== DNA translocase SpoIIIE (spoIIIE), Bacillus subtilis ==

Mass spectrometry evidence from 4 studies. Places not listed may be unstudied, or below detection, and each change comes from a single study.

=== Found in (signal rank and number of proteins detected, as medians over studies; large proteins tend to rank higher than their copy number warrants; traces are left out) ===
cultured cells — #1000 of 1900 (2 studies, 1000 to 1100)
pellicle biofilm — #1300 of 2500 (1 study)

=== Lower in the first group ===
Bacillus subtilis PY79 wild-type cells | 3% ethanol (60 min) vs untreated | 1.9-fold (n=3)
Bacillus subtilis PY79 cells with clean deletion of rsbRA-rsbS and all other stressosome components | 3% ethanol (60 min) vs untreated, in stressosome deletion strain | 2.2-fold (n=3)
Bacillus subtilis PY79 cells with stop codons in rsbRA and rsbS and deletion of other stressosome components | 3% ethanol (60 min) vs untreated, in rsbRA/rsbS stop-codon strain | 2.6-fold (n=3)